## MRC2 – C-type mannose receptor 2, Homo sapiens (entries 1 to 251 of 755)

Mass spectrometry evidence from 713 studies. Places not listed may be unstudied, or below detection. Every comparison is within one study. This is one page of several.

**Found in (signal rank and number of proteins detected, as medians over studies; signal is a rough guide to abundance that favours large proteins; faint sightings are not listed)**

- Tig120 fibroblasts | no. 120 of 3500 (1 study)
- fibroblasts (Homo sapiens with Human betaherpesvirus 5) | no. 250 of 6900 (1 study)
- astrocytes (Homo sapiens with Human immunodeficiency virus 1 with Severe acute respiratory syndrome coronavirus 2) | no. 230 of 5600 (1 study)
- lentoid bodies | no. 310 of 8700 (1 study)
- meningioma | no. 150 of 1600 (2 studies, 120 to 180)
- HSMM-C3 cells | no. 240 of 4100 (1 study)
- astrocytes (Homo sapiens with Severe acute respiratory syndrome coronavirus 2) | no. 280 of 5600 (1 study)
- 3D bone model | no. 240 of 3300 (1 study)
- proximal tubular epithelial cells | no. 360 of 6400 (1 study)
- choroid plexus organoids | no. 360 of 6300 (1 study)
- HFFF2 cells | no. 380 of 6700 (1 study)
- BJ fibroblasts | no. 230 of 2500 (1 study)
- iPSC-derived astrocytes (Homo sapiens with JC polyomavirus) | no. 430 of 7600 (1 study)
- mesangial cells | no. 420 of 6800 (1 study)
- iris | no. 270 of 2800 (1 study)
- bone marrow mesenchymal stromal cells | no. 370 of 4800 (2 studies, 320 to 430)
- fibroblasts (Homo sapiens with Murine respirovirus) | no. 490 of 7300 (1 study)
- differentiated neural progenitor cells | no. 450 of 5900 (1 study)
- cultured adipocytes | no. 460 of 6000 (1 study)
- SGBS preadipocytes | no. 300 of 2600 (1 study)
- SaOS-2 cells | no. 450 of 5400 (2 studies, 360 to 540)
- OCI-AML3 cells | no. 400 of 4300 (3 studies, 240 to 770)
- pericytes (Homo sapiens with Human immunodeficiency virus 1 with Severe acute respiratory syndrome coronavirus 2) | no. 500 of 6500 (1 study)
- cytotrophoblast progenitor cells | no. 340 of 2900 (1 study)
- hepatic stellate cells | no. 500 of 6400 (1 study)
- MRC-5 cells (Homo sapiens with Simian adenovirus Y25 with Severe acute respiratory syndrome coronavirus 2) | no. 490 of 5900 (1 study)
- MRC-5 cells | no. 400 of 3600 (2 studies, 380 to 410)
- synovial membrane | no. 550 of 7000 (1 study)
- pericytes | no. 540 of 6500 (1 study)
- iPSC-derived astrocytes | no. 560 of 6800 (4 studies, 210 to 1200)
- pericytes (Homo sapiens with Severe acute respiratory syndrome coronavirus 2) | no. 560 of 6500 (1 study)
- bone marrow mesenchymal progenitor cells | no. 420 of 3500 (1 study)
- UPMM2 cells | no. 400 of 3000 (1 study)
- mesenchymal stem cells | no. 520 of 4800 (4 studies, 46 to 820)
- valve interstitial cells | no. 650 of 7600 (1 study)
- D283 Med cells | no. 780 of 9600 (1 study)
- ReN-derived astrocytes | no. 390 of 2300 (1 study)
- bone marrow stromal cells | no. 430 of 2800 (2 studies, 400 to 470)
- skin fibroblasts | no. 520 of 4100 (9 studies, middle half 450 to 940)
- dermal fibroblasts | no. 610 of 5300 (10 studies, middle half 490 to 870)
- SK-N-SH cells | no. 500 of 3300 (1 study)
- HFF cells infected with parasites (Toxoplasma gondii with Homo sapiens) | no. 560 of 4000 (1 study)
- HFF-1 cells (Homo sapiens with Monkeypox virus) | no. 490 of 3000 (1 study)
- meibomian gland carcinoma cells | no. 540 of 3800 (1 study)
- aortic valve | no. 560 of 3800 (1 study)
- HBLAK cells | no. 450 of 2400 (1 study)
- 1BR3-hTERT cells | no. 820 of 7400 (1 study)
- foreskin fibroblasts | no. 530 of 3000 (3 studies, 240 to 630)
- BJ-5ta cells | no. 780 of 6400 (1 study)
- H4 cells | no. 700 of 5100 (1 study)
- Hs 578T cells | no. 750 of 5800 (1 study)
- dental pulp stem cells | no. 660 of 4400 (1 study)
- fibroblasts | no. 770 of 5700 (6 studies, 180 to 2000)
- SK-N-SH cells (Homo sapiens with Japanese encephalitis virus) | no. 580 of 3200 (1 study)
- placenta barrier model | no. 870 of 7000 (1 study)
- hTERT-BJ-5ta fibroblasts | no. 500 of 2300 (1 study)
- adipose-derived stem cells | no. 580 of 3100 (1 study)
- myoblasts (Homo sapiens with Zika virus) | no. 610 of 3300 (1 study)
- myoblasts | no. 550 of 2700 (2 studies, 530 to 570)
- iPSC-derived endothelial cells | no. 880 of 6700 (1 study)
- bone marrow stromal stem cells | no. 670 of 3700 (1 study)
- myospheres | no. 550 of 2500 (1 study)
- cancer-associated fibroblasts | no. 930 of 6700 (2 studies, 370 to 1500)
- SK-N-SH cells (Homo sapiens with West Nile virus) | no. 660 of 3200 (1 study)
- coronary artery smooth muscle cells | no. 700 of 3600 (2 studies, 490 to 910)
- osteoblasts | no. 990 of 7100 (1 study)
- pleura | no. 880 of 5500 (1 study)
- myotubes | no. 610 of 2500 (3 studies, 260 to 890)
- nasal mucosa | no. 770 of 4000 (1 study)
- carotid artery | no. 570 of 2200 (1 study)
- synovial fibroblasts | no. 780 of 4100 (2 studies, 290 to 1300)
- stem cell-derived cardiomyocyte aggregates | no. 780 of 4000 (1 study)
- CHME3 cells | no. 770 of 3800 (1 study)
- SK-N-SH cells (Homo sapiens with Severe acute respiratory syndrome coronavirus 2) | no. 860 of 4600 (1 study)
- bile duct | no. 860 of 4600 (1 study)
- UPMM3 cells | no. 720 of 3200 (1 study)
- mitral valve | no. 550 of 1900 (2 studies, 480 to 630)
- outer annulus fibrosus | no. 500 of 1500 (1 study)
- dermis | no. 620 of 2300 (3 studies, 530 to 1000)
- SW1710 cells | no. 650 of 2500 (1 study)
- medulla-derived Silk-Ovarioids | no. 320 of 580 (1 study)
- craniopharyngioma | no. 800 of 3600 (1 study)
- pancreatic tumor stroma | no. 590 of 1900 (1 study)
- cortex-derived Silk-Ovarioids | no. 330 of 580 (1 study)
- HLE-B3 cells | no. 950 of 4600 (1 study)
- fibroblastic foci | no. 620 of 2000 (2 studies, 400 to 850)
- HFFF-TERT fibroblasts | no. 1200 of 6900 (2 studies, 800 to 1500)
- GSC456 glioblastoma stem cells | no. 1200 of 7000 (1 study)
- cardiac fibroblasts | no. 810 of 3200 (2 studies, 620 to 1000)
- pancreatic tumor | no. 1000 of 5100 (4 studies, 680 to 1800)
- temporal artery | no. 930 of 4200 (1 study)
- HFF-1 cells | no. 990 of 4700 (4 studies, 540 to 3000)
- OVCAR-8 cells | no. 1200 of 6300 (2 studies, 1100 to 1200)
- glioblastoma cells | no. 1200 of 6800 (4 studies, 490 to 3900)
- skin | no. 920 of 3700 (7 studies, 370 to 2300)
- HFFF-TERT fibroblasts (Homo sapiens with Vaccinia virus) | no. 1300 of 6900 (2 studies, 850 to 1700)
- diffuse intrinsic pontine glioma cells | no. 940 of 3800 (1 study)
- inner annulus fibrosus | no. 480 of 970 (1 study)
- iPSC-derived microglia | no. 1300 of 6700 (2 studies, 1200 to 1400)
- astrocytes | no. 1000 of 4000 (3 studies, 220 to 1300)
- cholangiocytes | no. 1400 of 7500 (1 study)
- HFF-1 cells (Homo sapiens with Human betaherpesvirus 5) | no. 1100 of 5100 (1 study)
- articular chondrocytes | no. 1000 of 4000 (2 studies, 170 to 1800)
- breast | no. 820 of 2600 (5 studies, 660 to 1500)
- iPSC-derived cardioids | no. 1100 of 4600 (1 study)
- DKFZ-BT66 cells | no. 1200 of 5700 (1 study)
- metastatic pancreatic ductal adenocarcinoma tumor | no. 1400 of 7000 (1 study)
- kidney tubular epithelial cells | no. 1600 of 9200 (1 study)
- iPSC-derived cardiomyocytes | no. 1300 of 6500 (3 studies, 400 to 2500)
- pancreatic stroma | no. 750 of 2000 (1 study)
- AML cells | no. 1300 of 6200 (2 studies, 940 to 1700)
- cerebrospinal fluid | no. 610 of 1300 (6 studies, 490 to 950)
- ME-1 cells | no. 1300 of 5800 (1 study)
- mature scar | no. 660 of 1400 (1 study)
- ovarian tumor | no. 1500 of 7300 (3 studies, 1500 to 2800)
- CHP-212 cells | no. 780 of 1900 (1 study)
- SKM-1 cells | no. 1400 of 6000 (1 study)
- dental pulp | no. 530 of 870 (1 study)
- skeletal muscle myotubes | no. 1100 of 3400 (2 studies, 500 to 1600)
- gingival fibroblasts (Homo sapiens with Human alphaherpesvirus 1) | no. 1300 of 5200 (1 study)
- colon | no. 1300 of 4800 (3 studies, 660 to 2300)
- fibroblasts (Homo sapiens with human cytomegalovirus) | no. 1500 of 6600 (1 study)
- NP/inner annulus fibrosus | no. 580 of 990 (1 study)
- menstrual blood-derived mesenchymal stem cells | no. 660 of 1300 (1 study)
- bone marrow mesenchymal stem cells | no. 1200 of 4000 (3 studies, 630 to 1500)
- N/TERT-1 keratinocytes | no. 1500 of 6900 (1 study)
- tonsil | no. 870 of 2200 (1 study)
- nucleus pulposus | no. 540 of 830 (1 study)
- Caki-1 cells | no. 660 of 1200 (1 study)
- HFFF2 cells (Homo sapiens with Human betaherpesvirus 5) | no. 1600 of 6800 (1 study)
- NB4 cells | no. 1500 of 6000 (1 study)
- midbrain organoids | no. 1500 of 6300 (1 study)
- renal proximal tubular epithelial cells (Homo sapiens with BK polyomavirus) | no. 1700 of 7500 (1 study)
- renal proximal tubular epithelial cells | no. 1700 of 7500 (1 study)
- U1 cells (Homo sapiens with Human immunodeficiency virus 1) | no. 1500 of 6400 (1 study)
- A549-hACE2 cells | no. 1600 of 6700 (1 study)
- oral squamous cell carcinoma tissue | no. 800 of 1700 (1 study)
- kidney cortex | no. 1500 of 6200 (1 study)
- uterosacral ligament | no. 580 of 870 (1 study)
- induced hepatocytes | no. 1500 of 5900 (1 study)
- OCI-AML2 cells | no. 1400 of 5200 (2 studies, 1100 to 1800)
- U251 cells | no. 1500 of 5400 (3 studies, 1100 to 4300)
- glomerulus | no. 1000 of 2700 (2 studies, 860 to 1200)
- MM6 cells | no. 1600 of 5900 (1 study)
- olfactory neuroepithelial cells | no. 1100 of 2900 (1 study)
- aortic smooth muscle cells | no. 1500 of 5300 (1 study)
- lymph node perfusate | no. 780 of 1500 (1 study)
- HFE145 cells | no. 990 of 2400 (1 study)
- A549-hACE2 cells (Homo sapiens with Severe acute respiratory syndrome coronavirus 2) | no. 1700 of 6700 (1 study)
- embryoid bodies | no. 1700 of 7200 (1 study)
- trigeminal ganglion | no. 980 of 2300 (1 study)
- kidney organoids | no. 1300 of 3800 (2 studies, 1200 to 1400)
- U937 cells | no. 1600 of 5800 (5 studies, 540 to 2800)
- DKFZ-BT40 cells | no. 1600 of 5600 (1 study)
- infrarenal aorta | no. 1000 of 2300 (1 study)
- chorionic villi | no. 810 of 1500 (1 study)
- U2OS cells | no. 1500 of 5000 (19 studies, middle half 1300 to 2200)
- metastatic tumor | no. 960 of 2100 (1 study)
- ovary | no. 1300 of 3600 (2 studies, 1100 to 1500)
- HFFF-TERT fibroblasts (Homo sapiens with human cytomegalovirus) | no. 1600 of 5800 (1 study)
- 1411H cells | no. 980 of 2100 (1 study)
- iPSC-derived skeletal muscle cells | no. 730 of 1200 (1 study)
- A-498 cells | no. 1800 of 7400 (1 study)
- neural stem cells | no. 2000 of 8400 (2 studies)
- mural thrombus | no. 910 of 1700 (1 study)
- urine | no. 1000 of 2100 (4 studies, 590 to 1200)
- ML-2 cells | no. 1700 of 5800 (1 study)
- lung alveoli | no. 900 of 1700 (1 study)
- brown adipocytes | no. 1200 of 3100 (1 study)
- pancreatic neuroendocrine neoplasm | no. 1900 of 7000 (1 study)
- BT40 cells | no. 1500 of 4600 (1 study)
- hTERT RPE-1 cells | no. 1900 of 7100 (3 studies, 1500 to 2000)
- epiretinal membrane | no. 770 of 1200 (1 study)
- iPSC-derived myoblasts | no. 1700 of 5700 (1 study)
- DAOY cells | no. 1700 of 5900 (2 studies, 740 to 2800)
- right atrial appendage | no. 1400 of 3900 (1 study)
- iPSC-derived neural cells | no. 2100 of 8300 (1 study)
- thoracic aorta | no. 1900 of 6800 (1 study)
- ARPE-19 cells | no. 1900 of 6600 (2 studies, 1200 to 2600)
- hESC-derived organoids | no. 1900 of 7200 (1 study)
- H226 cells | no. 1300 of 3100 (1 study)
- left atrial appendage | no. 1100 of 2200 (1 study)
- muscle-tendon tissue | no. 1300 of 3000 (1 study)
- amniotic fluid cells | no. 1100 of 2200 (2 studies, 650 to 1500)
- NCH82 cells | no. 1200 of 2600 (1 study)
- podocytes | no. 1200 of 2700 (2 studies, 1100 to 1400)
- HFFF-TERT fibroblasts (Homo sapiens with Human betaherpesvirus 5) | no. 2000 of 7000 (2 studies, 400 to 3500)
- THP-1 cells | no. 1700 of 5000 (16 studies, middle half 1100 to 2300)
- occipital artery | no. 1500 of 4200 (1 study)
- tumor | no. 1900 of 6200 (1 study)
- A549 cells (Homo sapiens with Simian adenovirus Y25 with Severe acute respiratory syndrome coronavirus 2) | no. 1900 of 6400 (1 study)
- ERα-CALUX cells | no. 1700 of 4700 (1 study)
- lung tumor | no. 1700 of 4700 (5 studies, 420 to 2300)
- sonicate fluid | no. 1300 of 2700 (1 study)
- trophectoderm stem cells | no. 1300 of 3000 (1 study)
- meninges | no. 1300 of 2800 (2 studies, 1200 to 1300)
- TIG-3 cells | no. 2000 of 6700 (1 study)
- pluripotent stem cells | no. 1800 of 5600 (1 study)
- WI-38 cells | no. 1200 of 2500 (1 study)
- liver metastasis | no. 2100 of 7000 (1 study)
- LPS141 cells | no. 2000 of 6600 (1 study)
- decidua | no. 1100 of 1900 (1 study)
- KGN cells | no. 1600 of 4100 (3 studies, 950 to 1700)
- olfactory mucosa | no. 1500 of 3300 (1 study)
- SCC13 cells | no. 1700 of 4400 (1 study)
- Kasumi-1 cells | no. 1900 of 5200 (2 studies, 1100 to 2600)
- AC16 cells | no. 2100 of 6500 (2 studies, 1700 to 2500)
- teratoma | no. 1500 of 3400 (1 study)
- iPSC-derived cardiac cells | no. 2200 of 6800 (1 study)
- breast tumor | no. 1700 of 4000 (4 studies, 1300 to 2200)
- medulloblastoma | no. 2300 of 7700 (2 studies, 1700 to 2900)
- cerebral organoids | no. 2200 of 6800 (5 studies, 1400 to 3000)
- anus | no. 1300 of 2600 (1 study)
- pancreatic cancer cells | no. 2000 of 5900 (2 studies, 1200 to 2900)
- IMR-90 cells | no. 2300 of 7500 (1 study)
- organotypic epidermis | no. 2200 of 6700 (1 study)
- anterior lens capsule | no. 2000 of 5500 (1 study)
- thyroid gland | no. 1700 of 4100 (2 studies, 1200 to 2300)
- right atrium | no. 2000 of 5200 (2 studies, 1900 to 2000)
- appendix | no. 1200 of 2000 (1 study)
- BT-549 cells | no. 2300 of 7200 (2 studies, 1600 to 3000)
- MV4-11 cells | no. 2200 of 6300 (6 studies, 360 to 3800)
- spleen | no. 1600 of 3200 (1 study)
- RH36 cells | no. 1800 of 4300 (1 study)
- intrahepatic cholangiocarcinoma cell lines | no. 1400 of 2700 (1 study)
- intestine | no. 1400 of 2600 (1 study)
- melanoma | no. 2200 of 6100 (2 studies, 1700 to 2700)
- Ewing sarcoma cells | no. 2400 of 7300 (1 study)
- urinary bladder | no. 1900 of 4600 (1 study)
- MOLM-13 cells | no. 2200 of 5800 (3 studies, 1200 to 4900)
- colon submucosa/wall | no. 1500 of 3000 (1 study)
- RPE1 cells | no. 1900 of 4200 (2 studies, 1600 to 2100)
- A673 cells | no. 2200 of 5900 (2 studies, 1400 to 3000)
- SH-SY5Y cells | no. 2500 of 7500 (13 studies, middle half 2100 to 4200)
- RPTEC/TERT1 cells | no. 1800 of 4000 (1 study)
- liver endothelial cells | no. 2600 of 8400 (1 study)
- glioma stem cells | no. 2600 of 8500 (2 studies, 1500 to 3800)
- heart left ventricle | no. 2400 of 6800 (2 studies, 2300 to 2400)
- HT-1080 cells | no. 2600 of 8200 (3 studies, 2200 to 3000)
- bronchoalveolar lavage fluid | no. 1300 of 2000 (1 study)
- LX-2 cells | no. 2500 of 7300 (2 studies, 2400 to 2600)
- embryonic stem cells | no. 2800 of 9000 (1 study)
- adrenal gland | no. 2300 of 6300 (3 studies, 1800 to 3800)
- glomeruli | no. 1800 of 3800 (2 studies, 1100 to 2600)
- coronary artery endothelial cells | no. 1800 of 3900 (4 studies, 1300 to 2100)
- colon mucosa | no. 1900 of 4200 (3 studies, 1700 to 2100)
- left atrium | no. 2200 of 5300 (1 study)
- hepatic progenitor cells | no. 1700 of 3400 (1 study)
- granulosa cells | no. 2000 of 4600 (3 studies, 1300 to 2800)
- lung adenocarcinoma cells | no. 2600 of 7100 (2 studies, 2200 to 2900)
- iPSC-derived podocytes | no. 1800 of 3400 (1 study)